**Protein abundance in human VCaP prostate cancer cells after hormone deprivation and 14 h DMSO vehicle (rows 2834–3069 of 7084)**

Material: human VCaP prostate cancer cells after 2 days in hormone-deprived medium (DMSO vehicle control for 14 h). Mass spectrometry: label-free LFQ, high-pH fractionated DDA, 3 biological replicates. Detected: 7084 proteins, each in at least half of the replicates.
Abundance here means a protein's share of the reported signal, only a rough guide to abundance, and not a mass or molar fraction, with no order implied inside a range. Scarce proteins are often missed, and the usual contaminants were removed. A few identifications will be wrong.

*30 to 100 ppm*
{"symbol": "ANAPC2", "accession": "Q9UJX6", "protein name": "Anaphase-promoting complex subunit 2"}
{"symbol": "AP1S1", "accession": "P61966", "protein name": "AP-1 complex subunit sigma-1A"}
{"symbol": "AP3S1", "accession": "Q92572", "protein name": "AP-3 complex subunit sigma-1"}
{"symbol": "APOO", "accession": "Q9BUR5", "protein name": "MICOS complex subunit MIC26"}
{"symbol": "ARHGAP5", "accession": "Q13017", "protein name": "Rho GTPase-activating protein 5"}
{"symbol": "ARVCF", "accession": "O00192", "protein name": "Splicing regulator ARVCF"}
{"symbol": "ATE1", "accession": "O95260", "protein name": "Arginyl-tRNA--protein transferase 1"}
{"symbol": "ATOX1", "accession": "O00244", "protein name": "Copper transport protein ATOX1"}
{"symbol": "BLVRB", "accession": "P30043", "protein name": "Flavin reductase (NADPH)"}
{"symbol": "CCDC186", "accession": "Q7Z3E2", "protein name": "Coiled-coil domain-containing protein 186"}
{"symbol": "CCDC9", "accession": "Q9Y3X0", "protein name": "Coiled-coil domain-containing protein 9"}
{"symbol": "CCNT1", "accession": "O60563", "protein name": "Cyclin-T1"}
{"symbol": "CDK12", "accession": "Q9NYV4", "protein name": "Cyclin-dependent kinase 12"}
{"symbol": "CLNS1A", "accession": "P54105", "protein name": "Methylosome subunit pICln"}
{"symbol": "CSNK2A2", "accession": "P19784", "protein name": "Casein kinase II subunit alpha'"}
{"symbol": "CWF19L2", "accession": "Q2TBE0", "protein name": "CWF19-like protein 2"}
{"symbol": "CZIB", "accession": "Q9NWV4", "protein name": "CXXC motif containing zinc binding protein"}
{"symbol": "DCK", "accession": "P27707", "protein name": "Deoxycytidine kinase"}
{"symbol": "DNMT1", "accession": "P26358", "protein name": "DNA (cytosine-5)-methyltransferase 1"}
{"symbol": "DPYSL4", "accession": "O14531", "protein name": "Dihydropyrimidinase-related protein 4"}
{"symbol": "DR1", "accession": "Q01658", "protein name": "Protein Dr1"}
{"symbol": "DRG2", "accession": "P55039", "protein name": "Developmentally-regulated GTP-binding protein 2"}
{"symbol": "EPB41L4B", "accession": "Q9H329", "protein name": "Band 4.1-like protein 4B"}
{"symbol": "ESRP1", "accession": "Q6NXG1", "protein name": "Epithelial splicing regulatory protein 1"}
{"symbol": "GTPBP1", "accession": "O00178", "protein name": "GTP-binding protein 1"}
{"symbol": "GULP1", "accession": "Q9UBP9", "protein name": "PTB domain-containing engulfment adapter protein 1"}
{"symbol": "HACL1", "accession": "Q9UJ83", "protein name": "2-hydroxyacyl-CoA lyase 1"}
{"symbol": "INTS4", "accession": "Q96HW7", "protein name": "Integrator complex subunit 4"}
{"symbol": "INTS5", "accession": "Q6P9B9", "protein name": "Integrator complex subunit 5"}
{"symbol": "KMT2A", "accession": "Q03164", "protein name": "Histone-lysine N-methyltransferase 2A"}
{"symbol": "LGALSL", "accession": "Q3ZCW2", "protein name": "Galectin-related protein"}
{"symbol": "MAPK14", "accession": "Q16539", "protein name": "Mitogen-activated protein kinase 14"}
{"symbol": "MAPK9", "accession": "P45984", "protein name": "Mitogen-activated protein kinase 9"}
{"symbol": "MT-CO1", "accession": "P00395", "protein name": "Cytochrome c oxidase subunit 1"}
{"symbol": "NAALADL2", "accession": "Q58DX5", "protein name": "Inactive N-acetylated-alpha-linked acidic dipeptidase-like protein 2"}
{"symbol": "NFIA", "accession": "Q12857", "protein name": "Nuclear factor 1 A-type"}
{"symbol": "NHERF2", "accession": "Q15599", "protein name": "Na(+)/H(+) exchange regulatory cofactor NHE-RF2"}
{"symbol": "NMT2", "accession": "O60551", "protein name": "Glycylpeptide N-tetradecanoyltransferase 2"}
{"symbol": "NUDCD3", "accession": "Q8IVD9", "protein name": "NudC domain-containing protein 3"}
{"symbol": "PDE4DIP", "accession": "Q5VU43", "protein name": "Myomegalin"}
{"symbol": "PDK1", "accession": "Q15118", "protein name": "[Pyruvate dehydrogenase (acetyl-transferring)] kinase isozyme 1, mitochondrial"}
{"symbol": "PLIN2", "accession": "Q99541", "protein name": "Perilipin-2"}
{"symbol": "POLR1B", "accession": "Q9H9Y6", "protein name": "DNA-directed RNA polymerase I subunit RPA2"}
{"symbol": "PRKAG1", "accession": "P54619", "protein name": "5'-AMP-activated protein kinase subunit gamma-1"}
{"symbol": "PTER", "accession": "Q96BW5", "protein name": "N-acetyltaurine hydrolase"}
{"symbol": "PTRH2", "accession": "Q9Y3E5", "protein name": "Peptidyl-tRNA hydrolase 2, mitochondrial"}
{"symbol": "RAB3GAP2", "accession": "Q9H2M9", "protein name": "Rab3 GTPase-activating protein non-catalytic subunit"}
{"symbol": "RFC3", "accession": "P40938", "protein name": "Replication factor C subunit 3"}
{"symbol": "SCML2", "accession": "Q9UQR0", "protein name": "Sex comb on midleg-like protein 2"}
{"symbol": "SEC61G", "accession": "P60059", "protein name": "Protein transport protein Sec61 subunit gamma"}
{"symbol": "SMPD4", "accession": "Q9NXE4", "protein name": "Sphingomyelin phosphodiesterase 4"}
{"symbol": "SNX9", "accession": "Q9Y5X1", "protein name": "Sorting nexin-9"}
{"symbol": "STX5", "accession": "Q13190", "protein name": "Syntaxin-5"}
{"symbol": "SURF6", "accession": "O75683", "protein name": "Surfeit locus protein 6"}
{"symbol": "THAP4", "accession": "Q8WY91", "protein name": "Peroxynitrite isomerase THAP4"}
{"symbol": "TIMM13", "accession": "Q9Y5L4", "protein name": "Mitochondrial import inner membrane translocase subunit Tim13"}
{"symbol": "TMED1", "accession": "Q13445", "protein name": "Transmembrane emp24 domain-containing protein 1"}
{"symbol": "TSC22D4", "accession": "Q9Y3Q8", "protein name": "TSC22 domain family protein 4"}
{"symbol": "TTC38", "accession": "Q5R3I4", "protein name": "Tetratricopeptide repeat protein 38"}
{"symbol": "UBQLN2", "accession": "Q9UHD9", "protein name": "Ubiquilin-2"}
{"symbol": "UBR7", "accession": "Q8N806", "protein name": "Putative E3 ubiquitin-protein ligase UBR7"}
{"symbol": "VPS4A", "accession": "Q9UN37", "protein name": "Vacuolar protein sorting-associated protein 4A"}
{"symbol": "YTHDF3", "accession": "Q7Z739", "protein name": "YTH domain-containing family protein 3"}

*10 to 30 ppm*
{"gene": "AAR2", "accession": "Q9Y312", "protein": "Protein AAR2 homolog"}
{"gene": "ACBD5", "accession": "Q5T8D3", "protein": "Acyl-CoA-binding domain-containing protein 5"}
{"gene": "AGPAT3", "accession": "Q9NRZ7", "protein": "1-acyl-sn-glycerol-3-phosphate acyltransferase gamma"}
{"gene": "AKAP13", "accession": "Q12802", "protein": "A-kinase anchor protein 13"}
{"gene": "ALDH16A1", "accession": "Q8IZ83", "protein": "Aldehyde dehydrogenase family 16 member A1"}
{"gene": "ANAPC5", "accession": "Q9UJX4", "protein": "Anaphase-promoting complex subunit 5"}
{"gene": "ATAD2", "accession": "Q6PL18", "protein": "ATPase family AAA domain-containing protein 2"}
{"gene": "ATG3", "accession": "Q9NT62", "protein": "Ubiquitin-like-conjugating enzyme ATG3"}
{"gene": "ATP1A3", "accession": "P13637", "protein": "Sodium/potassium-transporting ATPase subunit alpha-3"}
{"gene": "ATP1B1", "accession": "P05026", "protein": "Sodium/potassium-transporting ATPase subunit beta-1"}
{"gene": "ATP6V0A2", "accession": "Q9Y487", "protein": "V-type proton ATPase 116 kDa subunit a 2"}
{"gene": "ATP6V0D1", "accession": "P61421", "protein": "V-type proton ATPase subunit d 1"}
{"gene": "BABAM2", "accession": "Q9NXR7", "protein": "BRISC and BRCA1-A complex member 2"}
{"gene": "BAD", "accession": "Q92934", "protein": "Bcl2-associated agonist of cell death"}
{"gene": "BIN1", "accession": "O00499", "protein": "Myc box-dependent-interacting protein 1"}
{"gene": "BTAF1", "accession": "O14981", "protein": "TATA-binding protein-associated factor 172"}
{"gene": "CAMKV", "accession": "Q8NCB2", "protein": "CaM kinase-like vesicle-associated protein"}
{"gene": "CAMSAP1", "accession": "Q5T5Y3", "protein": "Calmodulin-regulated spectrin-associated protein 1"}
{"gene": "CAMSAP3", "accession": "Q9P1Y5", "protein": "Calmodulin-regulated spectrin-associated protein 3"}
{"gene": "CD47", "accession": "Q08722", "protein": "Leukocyte surface antigen CD47"}
{"gene": "CDC42BPG", "accession": "Q6DT37", "protein": "Serine/threonine-protein kinase MRCK gamma"}
{"gene": "CDK9", "accession": "P50750", "protein": "Cyclin-dependent kinase 9"}
{"gene": "CENPC", "accession": "Q03188", "protein": "Centromere protein C"}
{"gene": "CEP290", "accession": "O15078", "protein": "Centrosomal protein of 290 kDa"}
{"gene": "CFAP20", "accession": "Q9Y6A4", "protein": "Cilia- and flagella-associated protein 20"}
{"gene": "CFAP298", "accession": "P57076", "protein": "Cilia- and flagella-associated protein 298"}
{"gene": "CHD1", "accession": "O14646", "protein": "Chromodomain-helicase-DNA-binding protein 1"}
{"gene": "CLPP", "accession": "Q16740", "protein": "ATP-dependent Clp protease proteolytic subunit, mitochondrial"}
{"gene": "CLPTM1", "accession": "O96005", "protein": "Putative lipid scramblase CLPTM1"}
{"gene": "CNNM3", "accession": "Q8NE01", "protein": "Metal transporter CNNM3"}
{"gene": "COMMD8", "accession": "Q9NX08", "protein": "COMM domain-containing protein 8"}
{"gene": "CRMP1", "accession": "Q14194", "protein": "Dihydropyrimidinase-related protein 1"}
{"gene": "CSTF1", "accession": "Q05048", "protein": "Cleavage stimulation factor subunit 1"}
{"gene": "CWH43", "accession": "Q9H720", "protein": "PGAP2-interacting protein"}
{"gene": "DAD1", "accession": "P61803", "protein": "Dolichyl-diphosphooligosaccharide--protein glycosyltransferase subunit DAD1"}
{"gene": "DAG1", "accession": "Q14118", "protein": "Dystroglycan 1"}
{"gene": "DHODH", "accession": "Q02127", "protein": "Dihydroorotate dehydrogenase (quinone), mitochondrial"}
{"gene": "DHX38", "accession": "Q92620", "protein": "Pre-mRNA-splicing factor ATP-dependent RNA helicase PRP16"}
{"gene": "DHX57", "accession": "Q6P158", "protein": "Putative ATP-dependent RNA helicase DHX57"}
{"gene": "DHX8", "accession": "Q14562", "protein": "ATP-dependent RNA helicase DHX8"}
{"gene": "DOCK1", "accession": "Q14185", "protein": "Dedicator of cytokinesis protein 1"}
{"gene": "DPF2", "accession": "Q92785", "protein": "Zinc finger protein ubi-d4"}
{"gene": "DSC2", "accession": "Q02487", "protein": "Desmocollin-2"}
{"gene": "DTD1", "accession": "Q8TEA8", "protein": "D-aminoacyl-tRNA deacylase 1"}
{"gene": "DYRK1A", "accession": "Q13627", "protein": "Dual specificity tyrosine-phosphorylation-regulated kinase 1A"}
{"gene": "EEFSEC", "accession": "P57772", "protein": "Selenocysteine-specific elongation factor"}
{"gene": "EHBP1", "accession": "Q8NDI1", "protein": "EH domain-binding protein 1"}
{"gene": "ENSP00000349856.4", "accession": "ENSP00000349856.4", "protein": ""}
{"gene": "ENSP00000419060.2", "accession": "ENSP00000419060.2", "protein": ""}
{"gene": "EPN3", "accession": "Q9H201", "protein": "Epsin-3"}
{"gene": "ERG", "accession": "P11308", "protein": "Transcriptional regulator ERG"}
{"gene": "EXOSC2", "accession": "Q13868", "protein": "Exosome complex component RRP4"}
{"gene": "FAM136A", "accession": "Q96C01", "protein": "Protein FAM136A"}
{"gene": "FBXO38", "accession": "Q6PIJ6", "protein": "F-box only protein 38"}
{"gene": "GABPA", "accession": "Q06546", "protein": "GA-binding protein alpha chain"}
{"gene": "GCFC2", "accession": "P16383", "protein": "Intron Large complex component GCFC2"}
{"gene": "GSTT2B", "accession": "P0CG30", "protein": "Glutathione S-transferase theta-2B"}
{"gene": "GTF2F1", "accession": "P35269", "protein": "General transcription factor IIF subunit 1"}
{"gene": "GUCY1A1", "accession": "Q02108", "protein": "Guanylate cyclase soluble subunit alpha-1"}
{"gene": "GUF1", "accession": "Q8N442", "protein": "Translation factor GUF1, mitochondrial"}
{"gene": "HDDC2", "accession": "Q7Z4H3", "protein": "5'-deoxynucleotidase HDDC2"}
{"gene": "HECTD3", "accession": "Q5T447", "protein": "E3 ubiquitin-protein ligase HECTD3"}
{"gene": "HMG20A", "accession": "Q9NP66", "protein": "High mobility group protein 20A"}
{"gene": "HSPA13", "accession": "P48723", "protein": "Heat shock 70 kDa protein 13"}
{"gene": "IGBP1", "accession": "P78318", "protein": "Immunoglobulin-binding protein 1"}
{"gene": "IMP3", "accession": "Q9NV31", "protein": "U3 small nucleolar ribonucleoprotein protein IMP3"}
{"gene": "ITGA2", "accession": "P17301", "protein": "Integrin alpha-2"}
{"gene": "ITM2A", "accession": "O43736", "protein": "Integral membrane protein 2A"}
{"gene": "KIF4A", "accession": "O95239", "protein": "Chromosome-associated kinesin KIF4A"}
{"gene": "LEMD3", "accession": "Q9Y2U8", "protein": "Inner nuclear membrane protein Man1"}
{"gene": "LPCAT3", "accession": "Q6P1A2", "protein": "Lysophospholipid acyltransferase 5"}
{"gene": "LSM1", "accession": "O15116", "protein": "U6 snRNA-associated Sm-like protein LSm1"}
{"gene": "LSM8", "accession": "O95777", "protein": "U6 snRNA-associated Sm-like protein LSm8"}
{"gene": "LXN", "accession": "Q9BS40", "protein": "Latexin"}
{"gene": "MAD2L1", "accession": "Q13257", "protein": "Mitotic spindle assembly checkpoint protein MAD2A"}
{"gene": "MARS2", "accession": "Q96GW9", "protein": "Methionine--tRNA ligase, mitochondrial"}
{"gene": "MCAM", "accession": "P43121", "protein": "Cell surface glycoprotein MUC18"}
{"gene": "MCU", "accession": "Q8NE86", "protein": "Calcium uniporter protein, mitochondrial"}
{"gene": "MED14", "accession": "O60244", "protein": "Mediator of RNA polymerase II transcription subunit 14"}
{"gene": "METTL14", "accession": "Q9HCE5", "protein": "N(6)-adenosine-methyltransferase non-catalytic subunit METTL14"}
{"gene": "MFF", "accession": "Q9GZY8", "protein": "Mitochondrial fission factor"}
{"gene": "MFSD10", "accession": "Q14728", "protein": "Major facilitator superfamily domain-containing protein 10"}
{"gene": "MGST2", "accession": "Q99735", "protein": "Microsomal glutathione S-transferase 2"}
{"gene": "MICOS13", "accession": "Q5XKP0", "protein": "MICOS complex subunit MIC13"}
{"gene": "MOB1A/MOB1B", "accession": "Q9H8S9", "protein": "MOB kinase activator 1A"}
{"gene": "MOCS3", "accession": "O95396", "protein": "Adenylyltransferase and sulfurtransferase MOCS3"}
{"gene": "MROH1", "accession": "Q8NDA8", "protein": "Maestro heat-like repeat-containing protein family member 1"}
{"gene": "MRPL20", "accession": "Q9BYC9", "protein": "Large ribosomal subunit protein bL20m"}
{"gene": "MRPL57", "accession": "Q9BQC6", "protein": "Large ribosomal subunit protein mL63"}
{"gene": "MRPS16", "accession": "Q9Y3D3", "protein": "Small ribosomal subunit protein bS16m"}
{"gene": "MTERF4", "accession": "Q7Z6M4", "protein": "Transcription termination factor 4, mitochondrial"}
{"gene": "MYCBP2", "accession": "O75592", "protein": "E3 ubiquitin-protein ligase MYCBP2"}
{"gene": "MYO19", "accession": "Q96H55", "protein": "Unconventional myosin-XIX"}
{"gene": "NDUFB6", "accession": "O95139", "protein": "NADH dehydrogenase [ubiquinone] 1 beta subcomplex subunit 6"}
{"gene": "NEDD4L", "accession": "Q96PU5", "protein": "E3 ubiquitin-protein ligase NEDD4-like"}
{"gene": "NEO1", "accession": "Q92859", "protein": "Neogenin"}
{"gene": "NFKB1", "accession": "P19838", "protein": "Nuclear factor NF-kappa-B p105 subunit"}
{"gene": "NGLY1", "accession": "Q96IV0", "protein": "Peptide-N(4)-(N-acetyl-beta-glucosaminyl)asparagine amidase"}
{"gene": "NUDT16L1", "accession": "Q9BRJ7", "protein": "Tudor-interacting repair regulator protein"}
{"gene": "ORC4", "accession": "O43929", "protein": "Origin recognition complex subunit 4"}
{"gene": "OS9", "accession": "Q13438", "protein": "Protein OS-9"}
{"gene": "OSGEP", "accession": "Q9NPF4", "protein": "tRNA N6-adenosine threonylcarbamoyltransferase"}
{"gene": "P4HA1", "accession": "P13674", "protein": "Prolyl 4-hydroxylase subunit alpha-1"}
{"gene": "PALM", "accession": "O75781", "protein": "Paralemmin-1"}
{"gene": "PCID2", "accession": "Q5JVF3", "protein": "PCI domain-containing protein 2"}
{"gene": "PELO", "accession": "Q9BRX2", "protein": "Protein pelota homolog"}
{"gene": "PEX14", "accession": "O75381", "protein": "Peroxisomal membrane protein PEX14"}
{"gene": "PFN2", "accession": "P35080", "protein": "Profilin-2"}
{"gene": "PHF2", "accession": "O75151", "protein": "Lysine-specific demethylase PHF2"}
{"gene": "PIK3R4", "accession": "Q99570", "protein": "Phosphoinositide 3-kinase regulatory subunit 4"}
{"gene": "PIN1", "accession": "Q13526", "protein": "Peptidyl-prolyl cis-trans isomerase NIMA-interacting 1"}
{"gene": "PIR", "accession": "O00625", "protein": "Pirin"}
{"gene": "PLXNA1", "accession": "Q9UIW2", "protein": "Plexin-A1"}
{"gene": "PPIP5K2", "accession": "O43314", "protein": "Inositol hexakisphosphate and diphosphoinositol-pentakisphosphate kinase 2"}
{"gene": "PPP1R9B", "accession": "Q96SB3", "protein": "Neurabin-2"}
{"gene": "PPP2R5C", "accession": "Q13362", "protein": "Serine/threonine-protein phosphatase 2A 56 kDa regulatory subunit gamma isoform"}
{"gene": "PRUNE1", "accession": "Q86TP1", "protein": "Exopolyphosphatase PRUNE1"}
{"gene": "PSAP", "accession": "P07602", "protein": "Prosaposin"}
{"gene": "PSME4", "accession": "Q14997", "protein": "Proteasome activator complex subunit 4"}
{"gene": "PTRHD1", "accession": "Q6GMV3", "protein": "Putative peptidyl-tRNA hydrolase PTRHD1"}
{"gene": "PVR", "accession": "P15151", "protein": "Poliovirus receptor"}
{"gene": "RAB3A", "accession": "P20336", "protein": "Ras-related protein Rab-3A"}
{"gene": "RAB9A", "accession": "P51151", "protein": "Ras-related protein Rab-9A"}
{"gene": "RALBP1", "accession": "Q15311", "protein": "RalA-binding protein 1"}
{"gene": "RALGAPA1", "accession": "Q6GYQ0", "protein": "Ral GTPase-activating protein subunit alpha-1"}
{"gene": "RBBP5", "accession": "Q15291", "protein": "Retinoblastoma-binding protein 5"}
{"gene": "RBM15B", "accession": "Q8NDT2", "protein": "Putative RNA-binding protein 15B"}
{"gene": "RBM27", "accession": "Q9P2N5", "protein": "RNA-binding protein 27"}
{"gene": "REXO4", "accession": "Q9GZR2", "protein": "RNA exonuclease 4"}
{"gene": "RHEB", "accession": "Q15382", "protein": "GTP-binding protein Rheb"}
{"gene": "RING1", "accession": "Q06587", "protein": "E3 ubiquitin-protein ligase RING1"}
{"gene": "RIOX2", "accession": "Q8IUF8", "protein": "Ribosomal oxygenase 2"}
{"gene": "RPS27L", "accession": "Q71UM5", "protein": "Ribosomal protein eS27-like"}
{"gene": "RRAS2", "accession": "P62070", "protein": "Ras-related protein R-Ras2"}
{"gene": "RSBN1L", "accession": "Q6PCB5", "protein": "Lysine-specific demethylase RSBN1L"}
{"gene": "RYBP", "accession": "Q8N488", "protein": "RING1 and YY1-binding protein"}
{"gene": "SAR1B", "accession": "Q9Y6B6", "protein": "Small COPII coat GTPase SAR1B"}
{"gene": "SCAMP1", "accession": "O15126", "protein": "Secretory carrier-associated membrane protein 1"}
{"gene": "SDCBP", "accession": "O00560", "protein": "Syntenin-1"}
{"gene": "SEC11A", "accession": "P67812", "protein": "Signal peptidase complex catalytic subunit SEC11A"}
{"gene": "SEPTIN5", "accession": "Q99719", "protein": "Septin-5"}
{"gene": "SETD2", "accession": "Q9BYW2", "protein": "Histone-lysine N-methyltransferase SETD2"}
{"gene": "SIPA1L3", "accession": "O60292", "protein": "Signal-induced proliferation-associated 1-like protein 3"}
{"gene": "SLC35E1", "accession": "Q96K37", "protein": "Solute carrier family 35 member E1"}
{"gene": "SLC44A1", "accession": "Q8WWI5", "protein": "Choline transporter-like protein 1"}
{"gene": "SLC7A1", "accession": "P30825", "protein": "High affinity cationic amino acid transporter 1"}
{"gene": "SMG6", "accession": "Q86US8", "protein": "Telomerase-binding protein EST1A"}
{"gene": "SNRPC", "accession": "P09234", "protein": "U1 small nuclear ribonucleoprotein C"}
{"gene": "SPCS3", "accession": "P61009", "protein": "Signal peptidase complex subunit 3"}
{"gene": "SPINDOC", "accession": "Q9BUA3", "protein": "Spindlin interactor and repressor of chromatin-binding protein"}
{"gene": "STRN", "accession": "O43815", "protein": "Striatin"}
{"gene": "TAF2", "accession": "Q6P1X5", "protein": "Transcription initiation factor TFIID subunit 2"}
{"gene": "TFCP2", "accession": "Q12800", "protein": "Alpha-globin transcription factor CP2"}
{"gene": "TIMM9", "accession": "Q9Y5J7", "protein": "Mitochondrial import inner membrane translocase subunit Tim9"}
{"gene": "TIMMDC1", "accession": "Q9NPL8", "protein": "Complex I assembly factor TIMMDC1, mitochondrial"}
{"gene": "TMEM126A", "accession": "Q9H061", "protein": "Transmembrane protein 126A"}
{"gene": "TMEM59", "accession": "Q9BXS4", "protein": "Transmembrane protein 59"}
{"gene": "TMF1", "accession": "P82094", "protein": "TATA element modulatory factor"}
{"gene": "TRAPPC4", "accession": "Q9Y296", "protein": "Trafficking protein particle complex subunit 4"}
{"gene": "TTC27", "accession": "Q6P3X3", "protein": "Tetratricopeptide repeat protein 27"}
{"gene": "UBE2E3", "accession": "Q969T4", "protein": "Ubiquitin-conjugating enzyme E2 E3"}
{"gene": "UBE4B", "accession": "O95155", "protein": "Ubiquitin conjugation factor E4 B"}
{"gene": "UBR1", "accession": "Q8IWV7", "protein": "E3 ubiquitin-protein ligase UBR1"}
{"gene": "ULK3", "accession": "Q6PHR2", "protein": "Serine/threonine-protein kinase ULK3"}
{"gene": "UROD", "accession": "P06132", "protein": "Uroporphyrinogen decarboxylase"}
{"gene": "USP19", "accession": "O94966", "protein": "Ubiquitin carboxyl-terminal hydrolase 19"}
{"gene": "VAC14", "accession": "Q08AM6", "protein": "Protein VAC14 homolog"}
{"gene": "VPS33B", "accession": "Q9H267", "protein": "Vacuolar protein sorting-associated protein 33B"}
{"gene": "VPS35L", "accession": "Q7Z3J2", "protein": "VPS35 endosomal protein-sorting factor-like"}
{"gene": "WARS2", "accession": "Q9UGM6", "protein": "Tryptophan--tRNA ligase, mitochondrial"}
{"gene": "WDFY1", "accession": "Q8IWB7", "protein": "WD repeat and FYVE domain-containing protein 1"}
{"gene": "ZC2HC1A", "accession": "Q96GY0", "protein": "Zinc finger C2HC domain-containing protein 1A"}
{"gene": "ZC3HC1", "accession": "Q86WB0", "protein": "Zinc finger C3HC-type protein 1"}